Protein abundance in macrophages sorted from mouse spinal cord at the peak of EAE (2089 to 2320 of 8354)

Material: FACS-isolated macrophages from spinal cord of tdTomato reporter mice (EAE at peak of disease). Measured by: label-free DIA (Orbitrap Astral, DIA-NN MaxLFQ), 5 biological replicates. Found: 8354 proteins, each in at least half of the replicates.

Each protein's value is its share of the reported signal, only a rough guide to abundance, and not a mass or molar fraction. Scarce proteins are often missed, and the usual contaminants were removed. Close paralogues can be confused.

Tomm70 (Mitochondrial import receptor subunit TOM70)	46 ppm
Cmtr1 (Cap-specific mRNA (nucleoside-2'-O-)-methyltransferase 1)	46 ppm
Skp1 (S-phase kinase-associated protein 1)	46 ppm
Rcn2 (Reticulocalbin-2)	46 ppm
Nlrx1 (NLR family member X1)	46 ppm
Hsdl1 (Inactive hydroxysteroid dehydrogenase-like protein 1)	46 ppm
Psmg1 (Proteasome assembly chaperone 1)	46 ppm
Aimp2 (Aminoacyl tRNA synthase complex-interacting multifunctional protein 2)	45 ppm
Cnot3 (CCR4-NOT transcription complex subunit 3)	45 ppm
Tnpo3 (Transportin-3)	45 ppm
Prpf3 (U4/U6 small nuclear ribonucleoprotein Prp3)	45 ppm
Epb41 (Protein 4.1)	45 ppm
Pgam2 (Phosphoglycerate mutase 2)	45 ppm
Dctn3 (Dynactin subunit 3)	45 ppm
Mtnd5 (NADH-ubiquinone oxidoreductase chain 5)	45 ppm
Gstt2 (Glutathione S-transferase theta-2)	45 ppm
Gtpbp4 (GTP-binding protein 4)	45 ppm
Rsu1 (Ras suppressor protein 1)	45 ppm
Ints3 (Integrator complex subunit 3)	45 ppm
Wdr26 (WD repeat-containing protein 26)	45 ppm
Lemd2 (LEM domain-containing protein 2)	45 ppm
Palm (Paralemmin-1)	45 ppm
Cdk11b (Cyclin-dependent kinase 11B)	45 ppm
Atp11b (Phospholipid-transporting ATPase IF)	45 ppm
Morc3 (MORC family CW-type zinc finger protein 3)	45 ppm
Ube2i (SUMO-conjugating enzyme UBC9)	45 ppm
Cstf3 (Cleavage stimulation factor subunit 3)	45 ppm
Wdr74 (WD repeat-containing protein 74)	45 ppm
Parp3 (Protein mono-ADP-ribosyltransferase PARP3)	45 ppm
Hpcal1 (Hippocalcin-like protein 1)	45 ppm
Ccar2 (Cell cycle and apoptosis regulator protein 2)	45 ppm
Tiprl (TIP41-like protein)	45 ppm
Atp6ap2 (Renin receptor)	45 ppm
Mcts1 (Malignant T-cell-amplified sequence 1)	44 ppm
Slc35b2 (Adenosine 3'-phospho 5'-phosphosulfate transporter 1)	44 ppm
Chmp3 (Charged multivesicular body protein 3)	44 ppm
Mpc2 (Mitochondrial pyruvate carrier 2)	44 ppm
Dck (Deoxycytidine kinase)	44 ppm
Uqcrb (Cytochrome b-c1 complex subunit 7)	44 ppm
Chd8 (Chromodomain-helicase-DNA-binding protein 8)	44 ppm
Herc4 (Probable E3 ubiquitin-protein ligase HERC4)	44 ppm
Trnt1 (CCA tRNA nucleotidyltransferase 1, mitochondrial)	44 ppm
Sts (Steryl-sulfatase)	44 ppm
Iars2 (Isoleucine--tRNA ligase, mitochondrial)	44 ppm
Acap2 (Arf-GAP with coiled-coil, ANK repeat and PH domain-containing protein 2)	44 ppm
Wdr6 (tRNA (34-2'-O)-methyltransferase regulator WDR6)	44 ppm
Steap3 (Metalloreductase STEAP3)	44 ppm
Hspbp1 (Hsp70-binding protein 1)	44 ppm
Lpcat1 (Lysophosphatidylcholine acyltransferase 1)	44 ppm
Cbln1 (Cerebellin-1)	44 ppm
Oasl2 (2'-5'-oligoadenylate synthase-like protein 2)	44 ppm
Dis3 (Exosome complex exonuclease RRP44)	44 ppm
Tle3 (Transducin-like enhancer protein 3)	44 ppm
Gosr1 (Golgi SNAP receptor complex member 1)	44 ppm
Chchd3 (MICOS complex subunit Mic19)	44 ppm
Dync1li2 (Cytoplasmic dynein 1 light intermediate chain 2)	44 ppm
Hspa14 (Heat shock 70 kDa protein 14)	44 ppm
RtcA (RNA 3'-terminal phosphate cyclase)	44 ppm
Lcn2 (Neutrophil gelatinase-associated lipocalin)	44 ppm
Add1 (Alpha-adducin)	44 ppm
Fam114a1 (Protein Noxp20)	44 ppm
Rab29 (Ras-related protein Rab-7L1)	44 ppm
Arhgap31 (Rho GTPase-activating protein 31)	43 ppm
Pigs (GPI-anchor transamidase component PIGS)	43 ppm
Rcsd1 (CapZ-interacting protein)	43 ppm
Snx8 (Sorting nexin-8)	43 ppm
Odr4 (Protein odr-4 homolog)	43 ppm
Map2k3 (Dual specificity mitogen-activated protein kinase kinase 3)	43 ppm
Isyna1 (Inositol-3-phosphate synthase 1)	43 ppm
Ttc27 (Tetratricopeptide repeat protein 27)	43 ppm
Ngp (Neutrophilic granule protein)	43 ppm
Pik3r1 (Phosphatidylinositol 3-kinase regulatory subunit alpha)	43 ppm
Fig4 (Polyphosphoinositide phosphatase)	43 ppm
Mboat7 (Membrane-bound acylglycerophosphatidylinositol O-acyltransferase MBOAT7)	43 ppm
Nek9 (Serine/threonine-protein kinase Nek9)	43 ppm
Senp3 (Sentrin-specific protease 3)	43 ppm
Vps25 (Vacuolar protein-sorting-associated protein 25)	43 ppm
Itch (E3 ubiquitin-protein ligase Itchy)	43 ppm
Ap1s2 (AP-1 complex subunit sigma-2)	43 ppm
Atox1 (Copper transport protein ATOX1)	43 ppm
Ifitm1 (Interferon-induced transmembrane protein 1)	43 ppm
Pigt (GPI-anchor transamidase component PIGT)	43 ppm
Fpr2 (Formyl peptide receptor 2)	43 ppm
Cst3 (Cystatin-C)	43 ppm
Vps16 (Vacuolar protein sorting-associated protein 16 homolog)	43 ppm
Slc30a7 (Zinc transporter 7)	43 ppm
Dcakd (Dephospho-CoA kinase domain-containing protein)	43 ppm
Ampd2 (AMP deaminase 2)	43 ppm
Chmp2a (Charged multivesicular body protein 2a)	43 ppm
Rab9a (Ras-related protein Rab-9A)	43 ppm
Cyth1 (Cytohesin-1)	43 ppm
Dcaf7 (DDB1- and CUL4-associated factor 7)	43 ppm
Ifi203 (Interferon-activable protein 203)	43 ppm
Prpf38a (Pre-mRNA-splicing factor 38A)	43 ppm
Irf5 (Interferon regulatory factor 5)	43 ppm
Tut7 (Terminal uridylyltransferase 7)	43 ppm
Smap2 (Stromal membrane-associated protein 2)	43 ppm
Sec11c (Signal peptidase complex catalytic subunit SEC11C)	43 ppm
Ythdc1 (YTH domain-containing protein 1)	42 ppm
Stx1b (Syntaxin-1B)	42 ppm
Bop1 (Ribosome biogenesis protein BOP1)	42 ppm
Adnp (Activity-dependent neuroprotector homeobox protein)	42 ppm
Cryzl1 (Quinone oxidoreductase-like protein 1)	42 ppm
Adam10 (Disintegrin and metalloproteinase domain-containing protein 10)	42 ppm
Rnaseh2b (Ribonuclease H2 subunit B)	42 ppm
Rgs10 (Regulator of G-protein signaling 10)	42 ppm
Vps26c (Vacuolar protein sorting-associated protein 26C)	42 ppm
Acadsb (Short/branched chain specific acyl-CoA dehydrogenase, mitochondrial)	42 ppm
Mefv (Pyrin)	42 ppm
Ufl1 (E3 UFM1-protein ligase 1)	42 ppm
Cep131 (Centrosomal protein of 131 kDa)	42 ppm
Atad1 (Outer mitochondrial transmembrane helix translocase)	42 ppm
Rad23b (UV excision repair protein RAD23 homolog B)	42 ppm
Paox (Peroxisomal N(1)-acetyl-spermine/spermidine oxidase)	42 ppm
Papss1 (Bifunctional 3'-phosphoadenosine 5'-phosphosulfate synthase 1)	42 ppm
Srpra (Signal recognition particle receptor subunit alpha)	42 ppm
Tbcd (Tubulin-specific chaperone D)	42 ppm
Ccdc6 (Coiled-coil domain-containing protein 6)	42 ppm
Pik3r4 (Phosphoinositide 3-kinase regulatory subunit 4)	42 ppm
Tifa (TRAF-interacting protein with FHA domain-containing protein A)	42 ppm
Agk (Acylglycerol kinase, mitochondrial)	42 ppm
Baz2b (Bromodomain adjacent to zinc finger domain protein 2B)	42 ppm
Mms19 (MMS19 nucleotide excision repair protein homolog)	42 ppm
Vps11 (Vacuolar protein sorting-associated protein 11 homolog)	42 ppm
Nudt2 (Bis(5'-nucleosyl)-tetraphosphatase [asymmetrical])	42 ppm
Cstf1 (Cleavage stimulation factor subunit 1)	42 ppm
Kdm3b (Lysine-specific demethylase 3B)	42 ppm
Axl (Tyrosine-protein kinase receptor UFO)	42 ppm
Pold1 (DNA polymerase delta catalytic subunit)	41 ppm
Tmod3 (Tropomodulin-3)	41 ppm
Stx8 (Syntaxin-8)	41 ppm
Psmd10 (26S proteasome non-ATPase regulatory subunit 10)	41 ppm
Thoc6 (THO complex subunit 6 homolog)	41 ppm
Srgap2 (SLIT-ROBO Rho GTPase-activating protein 2)	41 ppm
Pgap1 (GPI inositol-deacylase)	41 ppm
Poldip3 (Polymerase delta-interacting protein 3)	41 ppm
Sipa1 (Signal-induced proliferation-associated protein 1)	41 ppm
Wdr43 (WD repeat-containing protein 43)	41 ppm
Wdr77 (Methylosome protein WDR77)	41 ppm
Exoc1 (Exocyst complex component 1)	41 ppm
Gclm (Glutamate--cysteine ligase regulatory subunit)	41 ppm
Ddx27 (Probable ATP-dependent RNA helicase DDX27)	41 ppm
Nxf1 (Nuclear RNA export factor 1)	41 ppm
Arhgap25 (Rho GTPase-activating protein 25)	41 ppm
Crk (Adapter molecule crk)	41 ppm
Faim (Fas apoptotic inhibitory molecule 1)	41 ppm
Atp8a1 (Phospholipid-transporting ATPase IA)	41 ppm
Map2k4 (Dual specificity mitogen-activated protein kinase kinase 4)	41 ppm
Ccdc50 (Coiled-coil domain-containing protein 50)	41 ppm
Nup43 (Nucleoporin Nup43)	41 ppm
Gba1 (Lysosomal acid glucosylceramidase)	41 ppm
Sf3b5 (Splicing factor 3B subunit 5)	41 ppm
Atp6v0a1 (V-type proton ATPase 116 kDa subunit a 1)	41 ppm
Nherf1 (Na(+)/H(+) exchange regulatory cofactor NHE-RF1)	41 ppm
Brox (BRO1 domain-containing protein BROX)	41 ppm
Cpsf1 (Cleavage and polyadenylation specificity factor subunit 1)	41 ppm
Shmt1 (Serine hydroxymethyltransferase, cytosolic)	41 ppm
Gemin5 (Gem-associated protein 5)	41 ppm
Slc16a1 (Monocarboxylate transporter 1)	41 ppm
Ncoa5 (Nuclear receptor coactivator 5)	41 ppm
Parp12 (Protein mono-ADP-ribosyltransferase PARP12)	41 ppm
Msh2 (DNA mismatch repair protein Msh2)	41 ppm
Msr1 (Macrophage scavenger receptor types I and II)	41 ppm
Brk1 (Protein BRICK1)	41 ppm
Ptgs1 (Prostaglandin G/H synthase 1)	41 ppm
Clasp2 (CLIP-associating protein 2)	40 ppm
Ppig (Peptidyl-prolyl cis-trans isomerase G)	40 ppm
Usp34 (Ubiquitin carboxyl-terminal hydrolase 34)	40 ppm
Actr10 (Actin-related protein 10)	40 ppm
Pigk (GPI-anchor transamidase)	40 ppm
Tram1 (Translocating chain-associated membrane protein 1)	40 ppm
Ppil1 (Peptidyl-prolyl cis-trans isomerase-like 1)	40 ppm
Exoc5 (Exocyst complex component 5)	40 ppm
Arfgef1 (Brefeldin A-inhibited guanine nucleotide-exchange protein 1)	40 ppm
Scaf4 (SR-related and CTD-associated factor 4)	40 ppm
Larp1 (La-related protein 1)	40 ppm
Dpp7 (Dipeptidyl peptidase 2)	40 ppm
Pafah1b2 (Platelet-activating factor acetylhydrolase IB subunit alpha2)	40 ppm
Hp (Haptoglobin)	40 ppm
Gtf2f1 (General transcription factor IIF subunit 1)	40 ppm
Trabd (TraB domain-containing protein)	40 ppm
Yy1 (Transcriptional repressor protein YY1)	40 ppm
Prrc2c (Protein PRRC2C)	40 ppm
Dnajc8 (DnaJ homolog subfamily C member 8)	40 ppm
Igsf6 (Immunoglobulin superfamily member 6)	40 ppm
Crkl (Crk-like protein)	40 ppm
Ipo9 (Importin-9)	40 ppm
Acot2 (Acyl-coenzyme A thioesterase 2, mitochondrial)	40 ppm
Plekha2 (Pleckstrin homology domain-containing family A member 2)	40 ppm
Pspc1 (Paraspeckle component 1)	40 ppm
Gripap1 (GRIP1-associated protein 1)	40 ppm
Cox7a2 (Cytochrome c oxidase subunit 7A2, mitochondrial)	40 ppm
Shtn1 (Shootin-1)	40 ppm
Cops5 (COP9 signalosome complex subunit 5)	40 ppm
Endod1 (Endonuclease domain-containing 1 protein)	40 ppm
Hectd1 (E3 ubiquitin-protein ligase HECTD1)	40 ppm
Fmnl3 (Formin-like protein 3)	40 ppm
Pgam5 (Serine/threonine-protein phosphatase PGAM5, mitochondrial)	40 ppm
Pccb (Propionyl-CoA carboxylase beta chain, mitochondrial)	40 ppm
Arhgap27 (Rho GTPase-activating protein 27)	40 ppm
Cherp (Calcium homeostasis endoplasmic reticulum protein)	40 ppm
Smyd5 (Protein-lysine N-trimethyltransferase SMYD5)	39 ppm
Cluh (Clustered mitochondria protein homolog)	39 ppm
Cwf19l1 (CWF19-like protein 1)	39 ppm
Rfx1 (MHC class II regulatory factor RFX1)	39 ppm
Rcor1 (REST corepressor 1)	39 ppm
Hspa2 (Heat shock-related 70 kDa protein 2)	39 ppm
Glrx (Glutaredoxin-1)	39 ppm
Mrps27 (Small ribosomal subunit protein mS27)	39 ppm
Eif2b2 (Translation initiation factor eIF2B subunit beta)	39 ppm
Cat (Catalase)	39 ppm
Hgs (Hepatocyte growth factor-regulated tyrosine kinase substrate)	39 ppm
Mpst (3-mercaptopyruvate sulfurtransferase)	39 ppm
Fnta (Protein farnesyltransferase/geranylgeranyltransferase type-1 subunit alpha)	39 ppm
Rrm1 (Ribonucleoside-diphosphate reductase large subunit)	39 ppm
Polr2c (DNA-directed RNA polymerase II subunit RPB3)	39 ppm
Hacd3 (Very-long-chain (3R)-3-hydroxyacyl-CoA dehydratase 3)	39 ppm
Esyt2 (Extended synaptotagmin-2)	39 ppm
Emc7 (Endoplasmic reticulum membrane protein complex subunit 7)	39 ppm
Nsfl1c (NSFL1 cofactor p47)	39 ppm
Nat10 (RNA cytidine acetyltransferase)	39 ppm
Hgsnat (Heparan-alpha-glucosaminide N-acetyltransferase)	39 ppm
Rgs3 (Regulator of G-protein signaling 3)	39 ppm
Mcemp1 (Mast cell-expressed membrane protein 1)	39 ppm
Fam162a (Protein FAM162A)	39 ppm
Ankrd17 (Ankyrin repeat domain-containing protein 17)	39 ppm
Scaf8 (SR-related and CTD-associated factor 8)	39 ppm
Cdc42bpb (Serine/threonine-protein kinase MRCK beta)	39 ppm
Unc13d (Protein unc-13 homolog D)	39 ppm
Plscr1 (Phospholipid scramblase 1)	39 ppm
Lsm8 (U6 snRNA-associated Sm-like protein LSm8)	39 ppm
Slc12a9 (Solute carrier family 12 member 9)	39 ppm